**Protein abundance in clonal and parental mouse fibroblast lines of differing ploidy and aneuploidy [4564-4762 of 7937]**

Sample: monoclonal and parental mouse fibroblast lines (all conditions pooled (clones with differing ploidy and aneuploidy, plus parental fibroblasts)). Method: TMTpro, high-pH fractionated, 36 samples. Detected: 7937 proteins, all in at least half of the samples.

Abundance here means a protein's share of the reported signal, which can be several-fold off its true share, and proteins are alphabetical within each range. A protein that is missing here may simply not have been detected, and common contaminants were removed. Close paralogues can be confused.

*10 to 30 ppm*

| Gene name | Protein name |
| --- | --- |
| Abt1 | Activator of basal transcription 1 |
| Agpat2 | 1-acyl-sn-glycerol-3-phosphate acyltransferase |
| Ahsa2 | Activator of 90 kDa heat shock protein ATPase homolog 2 |
| Alg1 | Chitobiosyldiphosphodolichol beta-mannosyltransferase |
| Ankib1 | RBR-type E3 ubiquitin transferase |
| Ankzf1 | submitted name: Ankyrin repeat and zinc finger domain containing 1 |
| Aqp1 | Aquaporin-1 |
| Arhgap21 | submitted name: Rho GTPase activating protein 21 |
| Arhgap28 | Rho GTPase-activating protein 28 |
| Arl2bp | ADP-ribosylation factor-like protein 2-binding protein |
| Arpc1a | Actin-related protein 2/3 complex subunit 1A |
| Atf2 | Cyclic AMP-dependent transcription factor ATF-2 |
| Bcl10 | submitted name: B-cell leukemia/lymphoma 10 |
| Bfar | submitted name: Bifunctional apoptosis regulator |
| Bloc1s3 | Biogenesis of lysosome-related organelles complex 1 subunit 3 |
| Borcs5 | BLOC-1-related complex subunit 5 |
| C1qtnf5 | Complement C1q tumor necrosis factor-related protein 5 |
| Camlg | Guided entry of tail-anchored proteins factor CAMLG |
| Casc3 | Protein CASC3 |
| Casp6 | Caspase-6 |
| Ccdc97 | Coiled-coil domain-containing protein 97 |
| Ccnyl1 | Cyclin-Y-like protein 1 |
| Cdc42ep3 | Cdc42 effector protein 3 |
| Cdk5rap2 | CDK5 regulatory subunit-associated protein 2 |
| Cep170b | Centrosomal protein of 170 kDa protein B |
| Cgnl1 | submitted name: Cgnl1 protein |
| Chaf1a | Chromatin assembly factor 1 subunit A |
| Chkb | ethanolamine kinase |
| Chm | Rab proteins geranylgeranyltransferase component A |
| Ciao2b | Cytosolic iron-sulfur assembly component 2B |
| Cnnm4 | Metal transporter CNNM4 |
| Coa6 | Cytochrome c oxidase assembly factor 6 homolog |
| Comtd1 | Catechol O-methyltransferase domain-containing protein 1 |
| Cpt1c | Palmitoyl thioesterase CPT1C |
| Crbn | Protein cereblon |
| Ctsc | Dipeptidyl peptidase 1 |
| Ctu2 | Cytoplasmic tRNA 2-thiolation protein 2 |
| Cyb5b | Cytochrome b5 heme-binding domain-containing protein |
| Cyp4f16 | submitted name: Cytochrome P450 CYP4F16 |
| Dab2ip | Disabled homolog 2-interacting protein |
| Dcaf5 | submitted name: Uncharacterized protein |
| Ddi2 | Protein DDI1 homolog 2 |
| Degs1 | Sphingolipid delta(4)-desaturase DES1 |
| Dhrs3 | Short-chain dehydrogenase/reductase 3 |
| Dmxl1 | submitted name: Dmx-like 1 |
| Dnajc17 | DnaJ homolog subfamily C member 17 |
| Dnajc24 | DnaJ homolog subfamily C member 24 |
| Dpcd | Protein DPCD |
| Dpm3 | Dolichol-phosphate mannosyltransferase subunit 3 |
| E9Q2S9 | Coiled-coil domain-containing protein 43 |
| E9QPX0 | submitted name: Amyloid beta (A4) precursor protein-binding, family B, member 2 |
| Ehd3 | EH domain-containing protein 3 |
| Eif2ak3 | PRKR-like endoplasmic reticulum kinase |
| Entpd5 | nucleoside diphosphate phosphatase |
| Epb41 | Protein 4.1 |
| Erf | submitted name: Ets2 repressor factor |
| Fam234a | Protein FAM234A |
| Fam3a | submitted name: FAM3 metabolism regulating signaling molecule A |
| Fbxo38 | F-box only protein 38 |
| Fgf2 | Fibroblast growth factor 2 |
| Fntb | Protein farnesyltransferase subunit beta |
| Furin | Furin |
| Gamt | Guanidinoacetate N-methyltransferase |
| Glmp | Glycosylated lysosomal membrane protein |
| Gmpr2 | GMP reductase 2 |
| Gnpnat1 | Glucosamine 6-phosphate N-acetyltransferase |
| Gnptab | N-acetylglucosamine-1-phosphotransferase subunits alpha/beta |
| Gorab | RAB6-interacting golgin |
| Gpc1 | Glypican-1 |
| Guf1 | Translation factor Guf1, mitochondrial |
| Guk1 | guanylate kinase |
| Herc2 | E3 ubiquitin-protein ligase HERC2 |
| Iap | IgE-binding protein |
| Ift81 | Intraflagellar transport protein 81 homolog |
| Ints11 | Integrator complex subunit 11 |
| J3QN94 | Tripartite motif-containing protein 26 |
| J3QNK5 | submitted name: Sin3A associated protein |
| Katna1 | Katanin p60 ATPase-containing subunit A1 |
| Kif16b | submitted name: Kinesin family member 16B |
| Kmt2d | [histone H3]-lysine(4) N-methyltransferase |
| Laptm4a | Lysosomal-associated transmembrane protein 4A |
| Ldlr | Low-density lipoprotein receptor |
| Ldlrap1 | Low density lipoprotein receptor adapter protein 1 |
| Lgals8 | Galectin |
| Lgalsl | Galectin-related protein |
| Lrrc8c | Volume-regulated anion channel subunit LRRC8C |
| Matn2 | Matrilin-2 |
| Mcm3ap | submitted name: MKIAA0572 protein |
| Meaf6 | Chromatin modification-related protein MEAF6 |
| Meak7 | MTOR-associated protein MEAK7 |
| Mgst3 | Glutathione S-transferase 3, mitochondrial |
| Mmgt1 | ER membrane protein complex subunit 5 |
| Mob3a | MOB kinase activator 3A |
| Mpdu1 | Mannose-P-dolichol utilization defect 1 protein |
| Mphosph8 | M-phase phosphoprotein 8 |
| Mras | Ras-related protein M-Ras |
| Mrpl22 | Large ribosomal subunit protein uL22m |
| Mrpl51 | Large ribosomal subunit protein mL51 |
| Mrps14 | Small ribosomal subunit protein uS14m |
| Mrps18c | Small ribosomal subunit protein bS18m |
| Mta3 | submitted name: Metastasis associated 3 |
| Myorg | Myogenesis-regulating glycosidase |
| Naa30 | submitted name: N(alpha)-acetyltransferase 30, NatC catalytic subunit |
| ND2 | NADH-ubiquinone oxidoreductase chain 2 |
| Nid2 | Nidogen-2 |
| Nlrx1 | NLR family member X1 |
| Nme1 | Nucleoside diphosphate kinase |
| Noc4l | CCAAT-binding factor domain-containing protein |
| Nop10 | H/ACA ribonucleoprotein complex subunit 3 |
| Nsrp1 | Nuclear speckle splicing regulatory protein 1 |
| Nsun5 | 28S rRNA (cytosine-C(5))-methyltransferase |
| Nxt1 | NTF2-related export protein 1 |
| Otud4 | OTU domain-containing protein 4 |
| Oxnad1 | Oxidoreductase NAD-binding domain-containing protein 1 |
| Pacs2 | submitted name: Phosphofurin acidic cluster sorting protein 2 |
| Pcbp4 | submitted name: Poly(rC) binding protein 4 |
| Pdzrn3 | E3 ubiquitin-protein ligase PDZRN3 |
| Pex16 | Peroxisomal membrane protein PEX16 |
| Pfn2 | Profilin-2 |
| Pign | GPI ethanolamine phosphate transferase 1 |
| Plcd3 | 1-phosphatidylinositol 4,5-bisphosphate phosphodiesterase delta-3 |
| Pld1 | Phospholipase |
| Pld2 | Phospholipase |
| Plscr2 | Phospholipid scramblase 2 |
| Polr1e | DNA-directed RNA polymerase I subunit RPA49 |
| Ppm1f | Protein phosphatase 1F |
| Ppp2r2d | Serine/threonine-protein phosphatase 2A 55 kDa regulatory subunit B delta isoform |
| Prph | Peripherin |
| Pter | N-acetyltaurine hydrolase |
| Pus10 | tRNA pseudouridine synthase Pus10 |
| Q8VE95 | UPF0598 protein C8orf82 homolog |
| Qsox1 | Sulfhydryl oxidase 1 |
| Rab4a | Ras-related protein Rab-4A |
| Rai1 | submitted name: Retinoic acid induced 1 |
| Ralgapb | submitted name: Ral GTPase activating protein, beta subunit (non-catalytic) |
| Rapgef2 | Rap guanine nucleotide exchange factor 2 |
| Rbm15b | Putative RNA-binding protein 15B |
| Recql | ATP-dependent DNA helicase |
| Retreg2 | Reticulophagy regulator 2 |
| Rflnb | Refilin-B |
| Rgs10 | Regulator of G-protein signaling 10 |
| Rgs3 | Regulator of G-protein signaling 3 |
| Rhob | submitted name: Ras homolog gene family, member B |
| Rnaseh2b | Ribonuclease H2 subunit B |
| Rsrc1 | submitted name: Rsrc1 protein |
| Scarb1 | Scavenger receptor class B member 1 |
| Sdhd | Succinate dehydrogenase [ubiquinone] cytochrome b small subunit, mitochondrial |
| Siae | Sialate O-acetylesterase |
| Slain2 | SLAIN motif-containing protein 2 |
| Slc41a3 | Solute carrier family 41 member |
| Slc4a7 | Anion exchange protein |
| Smc5 | Structural maintenance of chromosomes protein 5 |
| Snrpd1 | Small nuclear ribonucleoprotein Sm D1 |
| Srr | Serine racemase |
| Ssh3 | Protein phosphatase Slingshot homolog 3 |
| Stk11ip | Serine/threonine-protein kinase 11-interacting protein |
| Suds3 | submitted name: Suppressor of defective silencing 3 homolog (S. cerevisiae) |
| Sufu | Suppressor of fused homolog |
| Susd2 | Sushi domain-containing protein 2 |
| Suz12 | Polycomb protein Suz12 |
| Synrg | submitted name: Synergin, gamma |
| Tead1 | submitted name: TEA domain family member 1 |
| Tgfb3 | Transforming growth factor beta |
| Timmdc1 | Complex I assembly factor TIMMDC1, mitochondrial |
| Tma16 | Translation machinery-associated protein 16 |
| Tmem131 | Transmembrane protein 131 |
| Tmem59 | Transmembrane protein 59 |
| Tmod2 | Tropomodulin-2 |
| Tnfaip8 | Tumor necrosis factor alpha-induced protein 8 |
| Tor4a | Torsin-4A |
| Tpst2 | Protein-tyrosine sulfotransferase |
| Traf2 | TNF receptor-associated factor 2 |
| Trim16 | submitted name: Tripartite motif-containing 16 |
| Trmt1 | tRNA (guanine(26)-N(2))-dimethyltransferase |
| Tsc2 | submitted name: TSC complex subunit 2 |
| Tssc4 | U5 small nuclear ribonucleoprotein TSSC4 |
| Ttc21b | Tetratricopeptide repeat protein 21B |
| Ttc7a | Tetratricopeptide repeat protein 7A |
| Tyw1 | S-adenosyl-L-methionine-dependent tRNA 4-demethylwyosine synthase TYW1 |
| Ubap1 | Ubiquitin-associated protein 1 |
| Ube2d2 | Ubiquitin-conjugating enzyme E2 D2 |
| Ube2f | NEDD8-conjugating enzyme UBE2F |
| Usp40 | Ubiquitin carboxyl-terminal hydrolase 40 |
| V9GWU7 | non-specific serine/threonine protein kinase |
| Vcan | submitted name: Versican |
| Wdfy2 | WD repeat and FYVE domain-containing protein 2 |
| Wdr24 | GATOR2 complex protein WDR24 |
| Wdr45b | WD repeat domain phosphoinositide-interacting protein 3 |
| Wdr70 | WD repeat-containing protein 70 |
| Wdr74 | WD repeat-containing protein 74 |
| Xrcc4 | submitted name: X-ray repair complementing defective repair in Chinese hamster cells 4 |
| Zdhhc13 | Palmitoyltransferase ZDHHC13 |
| Zdhhc6 | Palmitoyltransferase ZDHHC6 |
| Zfhx3 | Zinc finger homeobox protein 3 |
| Zfp184 | Zinc finger protein 184 |
| Zmat2 | Zinc finger matrin-type protein 2 |
| Zmym2 | Zinc finger MYM-type protein 2 |
| Znf593 | Zinc finger protein 593 |
| Znf706 | Zinc finger protein 706 |